**Polar metabolites in human iPSC-derived forebrain excitatory neurons (HILIC, negative ion mode)**

Forebrain excitatory neurons were derived from male human induced pluripotent stem cells and matured for four weeks. The cells come from a CRISPR-edited line that is isogenic to a fragile X syndrome line and serves as its control. Methanol extracts of cell pellets were measured by HILIC mass spectrometry in negative ion mode, which favours acids, sugar phosphates and nucleotides.

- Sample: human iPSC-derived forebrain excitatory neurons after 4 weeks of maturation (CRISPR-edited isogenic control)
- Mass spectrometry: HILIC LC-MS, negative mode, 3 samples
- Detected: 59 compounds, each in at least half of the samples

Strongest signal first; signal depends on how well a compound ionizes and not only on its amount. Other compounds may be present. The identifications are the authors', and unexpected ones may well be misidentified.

- N-Acetylaspartic acid
- Glutamic acid
- Aspartic acid
- Malic acid
- Isocitric acid
- Citric acid
- Tagatose or Glucose or Galactose
- GABA
- Valeric acid
- Gluconic acid
- N-Acetylglutamic acid
- ATP
- Mannitol or Galactitol
- N-Acetylserine
- O-Acetylserine
- Citramalic acid
- Pyroglutamic acid
- Phosphocreatine
- Fumaric acid
- Maleic acid
- cAMP
- 3-Methyl-2-oxovaleric acid
- ADP
- Methylmalonic acid or Succinic acid
- 2-Oxoglutaric acid
- AMP
- CDP-ethanolamine
- UTP
- N-Acetylglycine
- Uridine
- Methylacetoacetic acid
- 2-Hydroxybutyric acid
- Glucosamine 6-phosphate
- Galactose 1-phosphate
- Hydroxyphenyllactic acid
- Homovanillic acid
- Glucose 1-phosphate
- Mannose 6-phosphate
- Glucose 6-phosphate
- 3-Phosphoglyceric acid
- Xanthosine
- Diacetyl
- Meso-tartaric acid or Tartaric acid
- Phosphoserine
- CTP
- IMP
- Fructose 6-phosphate
- Phosphoenolpyruvic acid
- GMP
- GDP
- ADP-glucose
- Guanosine
- UDP-glucuronic acid
- Oxaloacetic acid
- CDP
- dUMP
- GDP-mannose
- dCMP
- NADH

N-acetylaspartic acid, a metabolite made abundantly by neurons, gives the strongest signal. Glutamate, aspartate and the TCA-cycle acids malate, citrate and isocitrate follow, and the inhibitory transmitter GABA is also detected. Several sugar names share a mass and cannot be told apart here.